== SGO1 Shugoshin 1, Gallus gallus [A0A8V0XA15] ==

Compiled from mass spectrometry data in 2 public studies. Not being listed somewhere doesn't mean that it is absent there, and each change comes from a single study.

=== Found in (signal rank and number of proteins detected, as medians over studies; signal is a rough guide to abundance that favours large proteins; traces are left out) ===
  DT40 cells — no. 2000 of 4100 (1 study)

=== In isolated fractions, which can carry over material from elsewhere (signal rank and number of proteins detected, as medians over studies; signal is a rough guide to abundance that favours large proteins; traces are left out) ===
  DT40 cells, chromatin — no. 360 of 4200 (1 study)

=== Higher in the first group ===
  day 15 vs day 1 of chondrogenic culture [chondrogenic micromass cultures from chicken embryonic limb bud chondroprogenitor cells]: 47× (n=3)